## PG 16:0_16:1

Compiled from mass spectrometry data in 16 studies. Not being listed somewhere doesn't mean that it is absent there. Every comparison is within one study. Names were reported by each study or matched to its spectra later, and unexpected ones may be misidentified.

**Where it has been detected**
• liver (Mus musculus) — 4 studies
• aerial parts (Arabidopsis thaliana) — 1 study
• shoot (Arabidopsis thaliana) — 1 study
• head (Drosophila melanogaster) — 1 study
• fruit (Fragaria x ananassa) — 1 study
• HEK293 cells (Homo sapiens) — 1 study
• bone (Homo sapiens) — 1 study
• stool (Homo sapiens) — 1 study
• HCT116 spheroids (Homo sapiens) — 1 study
• HT-29 spheroids (Homo sapiens) — 1 study
• MIA PaCa-2 cells (Homo sapiens) — 1 study
• brown adipose tissue (Mus musculus) — 1 study
• feces (Mus musculus) — 1 study
• kidney (Mus musculus) — 1 study
• skeletal muscle (Mus musculus) — 1 study
• testis (Mus musculus) — 1 study
• lung airways (Mus musculus) — 1 study
• lung (Mus musculus) — 1 study
• lung (Mus musculus with Mycobacterium tuberculosis) — 1 study
• liver tumor (Mus musculus) — 1 study
• cultured cells (Mycoplasma mycoides) — 1 study
• white adipose tissue (Myotis lucifugus) — 1 study
• leaf (Ocimum basilicum) — 1 study
• aerial parts (Oryza sativa) — 1 study
• aerial parts (Solanum melongena) — 1 study
• optic tectum (Xenopus laevis) — 1 study

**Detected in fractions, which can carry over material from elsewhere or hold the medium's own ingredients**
• skeletal muscle, mitochondria (Mus musculus) — 1 study

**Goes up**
• cerulenin (IC50, 48 h) vs control [human HCT 116 colorectal cancer spheroids]: 2x (n=5)
• 12 weeks after Mycobacterium tuberculosis infection vs uninfected [lung of adult female BALB/c mice]: 1.6x (n=5)

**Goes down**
• Fads2 knockout vs wild type [testis of 8-10 week old male C57BL/6J mice]: 1.6x (n=3)